Gallus gallus NOP58 NOP58 ribonucleoprotein

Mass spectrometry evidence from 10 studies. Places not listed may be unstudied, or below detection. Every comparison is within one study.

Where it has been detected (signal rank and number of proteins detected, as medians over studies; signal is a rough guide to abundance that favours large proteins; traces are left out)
DT40 cells — rank 200 of 5100 (2 studies, 190 to 210)
embryonic fibroblasts — rank 300 of 2300 (1 study)
midbrain — rank 480 of 5800 (1 study)
chondrogenic micromass culture — rank 530 of 5900 (1 study)
bursa of Fabricius (Gallus gallus with Reticuloendotheliosis virus) — rank 730 of 5600 (1 study)
liver — rank 1800 of 5300 (1 study)
brain — rank 2500 of 6300 (1 study)

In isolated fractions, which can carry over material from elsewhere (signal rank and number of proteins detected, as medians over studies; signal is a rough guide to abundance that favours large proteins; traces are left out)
cultured cells, chromosome scaffold — rank 18 of 300 (1 study)
DT40 cells, chromatin — rank 180 of 4200 (1 study)

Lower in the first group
chondrogenic micromass cultures from chicken embryonic limb bud chondroprogenitor cells | day 15 vs day 1 of chondrogenic culture | 2.3× (n=3)
chondrogenic micromass cultures from chicken embryonic limb bud chondroprogenitor cells | day 6 vs day 1 of chondrogenic culture | 2.5× (n=3)

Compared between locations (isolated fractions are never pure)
Gallus gallus embryo cells | migrasomes (collagen) vs cell body | 1.6× lower (n=3)
Gallus gallus embryo cells | migrasomes (trypsin) vs cell body | 1.9× lower (n=2)